ADP (entries 1 to 169 of 339)

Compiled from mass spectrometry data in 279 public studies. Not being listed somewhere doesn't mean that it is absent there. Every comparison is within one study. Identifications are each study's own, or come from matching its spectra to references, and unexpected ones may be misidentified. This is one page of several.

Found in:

  liver (Mus musculus) [22 studies]
  blood plasma (Homo sapiens) [15 studies]
  heart (Mus musculus) [9 studies]
  cultured cells (Escherichia coli) [7 studies]
  kidney (Mus musculus) [7 studies]
  K562 cells (Homo sapiens) [6 studies]
  blood plasma (Mus musculus) [5 studies]
  CD8+ T cells (Mus musculus) [5 studies]
  liver (Rattus norvegicus) [5 studies]
  cultured cells (Synechococcus elongatus) [5 studies]
  left ventricle (Homo sapiens) [4 studies]
  red blood cells (Homo sapiens) [4 studies]
  lung (Mus musculus) [4 studies]
  gastrocnemius muscle (Mus musculus) [4 studies]
  bone marrow-derived macrophages (Mus musculus) [4 studies]
  MDA-MB-231 cells (Homo sapiens) [3 studies]
  MCF-7 cells (Homo sapiens) [3 studies]
  peritoneal macrophages (Mus musculus) [3 studies]
  brain (Mus musculus) [3 studies]
  hippocampus (Mus musculus) [3 studies]
  infected red blood cells (Plasmodium falciparum with Homo sapiens) [3 studies]
  skeletal muscle (Bos taurus) [2 studies]
  larva (Danio rerio) [2 studies]
  liver (Danio rerio) [2 studies]
  liver (Homo sapiens) [2 studies]
  platelets (Homo sapiens) [2 studies]
  CAR T cells (Homo sapiens) [2 studies]
  A375 cells (Homo sapiens) [2 studies]
  right ventricle (Homo sapiens) [2 studies]
  A549 cells (Homo sapiens) [2 studies]
  feces (Homo sapiens) [2 studies]
  SEM cells (Homo sapiens) [2 studies]
  blood (Mus musculus) [2 studies]
  skeletal muscle (Mus musculus) [2 studies]
  blood serum (Mus musculus) [2 studies]
  lung fibroblasts (Mus musculus) [2 studies]
  RAW264.7 cells (Mus musculus) [2 studies]
  cecal contents (Mus musculus) [2 studies]
  quadriceps muscle (Mus musculus) [2 studies]
  brown adipose tissue (Mus musculus) [2 studies]
  CD4+ T cells (Mus musculus) [2 studies]
  colon (Mus musculus) [2 studies]
  spleen (Mus musculus) [2 studies]
  cerebral cortex (Mus musculus) [2 studies]
  retina (Mus musculus) [2 studies]
  frontal cortex (Mus musculus) [2 studies]
  cortex (Mus musculus) [2 studies]
  hippocampus (Rattus norvegicus) [2 studies]
  right ventricle (Rattus norvegicus) [2 studies]
  cultured cells (Saccharomyces cerevisiae) [2 studies]
  merozoites (Babesia divergens) [1 study]
  cultured cells (Bacillus subtilis) [1 study]
  whole animal (Caenorhabditis elegans) [1 study]
  L1 larva (Caenorhabditis elegans) [1 study]
  cultured cells (Candida albicans) [1 study]
  mother bulb (Corydalis yanhusuo) [1 study]
  son bulb (Corydalis yanhusuo) [1 study]
  cultured cells (Cryptococcus neoformans) [1 study]
  root (Cynodon transvaalensis with Belonolaimus longicaudatus) [1 study]
  embryo (Danio rerio) [1 study]
  brain (Danio rerio) [1 study]
  eye (Danio rerio) [1 study]
  fin (Danio rerio) [1 study]
  heart (Danio rerio) [1 study]
  intestine (Danio rerio) [1 study]
  muscle (Danio rerio) [1 study]
  blood serum (Danio rerio) [1 study]
  whole body (Drosophila melanogaster) [1 study]
  larva (Drosophila melanogaster) [1 study]
  head (Drosophila melanogaster) [1 study]
  whole body (Drosophila pseudoobscura) [1 study]
  whole body (Drosophila sechellia) [1 study]
  whole body (Drosophila simulans) [1 study]
  cultured cells (Enterococcus faecalis) [1 study]
  fruit (Eriobotrya japonica) [1 study]
  cultured cells (Fusobacterium nucleatum) [1 study]
  PLC cells (Homo sapiens) [1 study]
  pancreas (Homo sapiens) [1 study]
  glioma cells (Homo sapiens) [1 study]
  small airway epithelial cells (Homo sapiens) [1 study]
  small airway epithelial cells (Homo sapiens with Human metapneumovirus) [1 study]
  small airway epithelial cells (Homo sapiens with Human respiratory syncytial virus) [1 study]
  AML cell lines (Homo sapiens) [1 study]
  lung fibroblasts (Homo sapiens) [1 study]
  HL-60 cells (Homo sapiens) [1 study]
  iPSC-derived neurons (Homo sapiens) [1 study]
  keratinocytes (Homo sapiens) [1 study]
  melanoma cells (Homo sapiens) [1 study]
  pluripotent stem cells (Homo sapiens) [1 study]
  induced neurons (Homo sapiens) [1 study]
  HT-29 cells (Homo sapiens) [1 study]
  breast milk (Homo sapiens) [1 study]
  HepG2 cells (Homo sapiens) [1 study]
  HTR-8/SVneo cells (Homo sapiens) [1 study]
  fibroblasts (Homo sapiens) [1 study]
  NCI/ADR-RES cells (Homo sapiens) [1 study]
  blood platelets (Homo sapiens) [1 study]
  HaCaT cells (Homo sapiens) [1 study]
  glioblastoma (Homo sapiens) [1 study]
  HK-2 cells (Homo sapiens) [1 study]
  786-O cells (Homo sapiens) [1 study]
  786-M1A cells (Homo sapiens) [1 study]
  786-M2A cells (Homo sapiens) [1 study]
  HOG cells (Homo sapiens) [1 study]
  brain organoids (Homo sapiens) [1 study]
  MOLM-13 cells (Homo sapiens) [1 study]
  midbrain organoids (Homo sapiens) [1 study]
  neutrophils (Homo sapiens) [1 study]
  thyroid (Homo sapiens) [1 study]
  UOK262 cells (Homo sapiens) [1 study]
  A549 cells (Homo sapiens with Rickettsia parkeri) [1 study]
  ICC21 cells (Homo sapiens) [1 study]
  prostate tumor xenograft (Homo sapiens with Mus musculus) [1 study]
  peripheral blood mononuclear cells (Homo sapiens) [1 study]
  tumor-associated myeloid cells (Homo sapiens) [1 study]
  blood serum (Homo sapiens) [1 study]
  colorectal cancer cells (Homo sapiens) [1 study]
  xenograft tumor (Homo sapiens with Mus musculus) [1 study]
  cortical organoids (Homo sapiens) [1 study]
  CD8 CAR-T cells (Homo sapiens) [1 study]
  primary tumor (Homo sapiens) [1 study]
  metastatic tumor (Homo sapiens) [1 study]
  JHOC-5 cells (Homo sapiens) [1 study]
  skin-derived cells (Homo sapiens) [1 study]
  U2OS cells (Homo sapiens) [1 study]
  CAL-120 cells (Homo sapiens) [1 study]
  HCC1806 cells (Homo sapiens) [1 study]
  Hs 578T cells (Homo sapiens) [1 study]
  MDA-MB-468 cells (Homo sapiens) [1 study]
  SUM159PT cells (Homo sapiens) [1 study]
  BT-474 cells (Homo sapiens) [1 study]
  pulmonary artery smooth muscle cells (Homo sapiens) [1 study]
  MDA-MB-453 cells (Homo sapiens) [1 study]
  lymphoblastoid cells (Homo sapiens) [1 study]
  iPSC-derived cardiomyocytes (Homo sapiens) [1 study]
  MIA PaCa-2 cells (Homo sapiens) [1 study]
  iPSC-derived microglia (Homo sapiens) [1 study]
  red blood cells (Homo sapiens with Plasmodium falciparum) [1 study]
  blood (Homo sapiens) [1 study]
  saliva (Homo sapiens) [1 study]
  CAL-51 cells (Homo sapiens) [1 study]
  A375-VR cells (Homo sapiens) [1 study]
  natural killer cells (Homo sapiens) [1 study]
  IMR-90 cells (Homo sapiens) [1 study]
  H1299 cells (Homo sapiens) [1 study]
  HEK293T cells (Homo sapiens) [1 study]
  A-498 cells (Homo sapiens) [1 study]
  UMRC-2 cells (Homo sapiens) [1 study]
  UMRC-6 cells (Homo sapiens) [1 study]
  clear cell renal cell carcinoma (Homo sapiens) [1 study]
  kidney (Homo sapiens) [1 study]
  right atrium (Homo sapiens) [1 study]
  HEK293 cells (Homo sapiens) [1 study]
  cerebral cortex (Homo sapiens) [1 study]
  cerebellum (Homo sapiens) [1 study]
  lymphoblastoid cell lines (Homo sapiens) [1 study]
  neural progenitor cells (Homo sapiens) [1 study]
  iPSC-derived forebrain neurons (Homo sapiens) [1 study]
  iPSC-derived forebrain excitatory neurons (Homo sapiens) [1 study]
  143B cells (Homo sapiens) [1 study]
  143B cells (Homo sapiens with Saccharomyces cerevisiae) [1 study]
  NALM-6 cells (Homo sapiens) [1 study]
  MDS-L cells (Homo sapiens) [1 study]
  SEM cells from CNS (Homo sapiens) [1 study]
  glioma stem cells (Homo sapiens) [1 study]
  cecal contents (Mesocricetus auratus) [1 study]
  epididymal white adipose tissue (Mus musculus) [1 study]
  bone marrow (Mus musculus) [1 study]
  fibroblasts (Mus musculus) [1 study]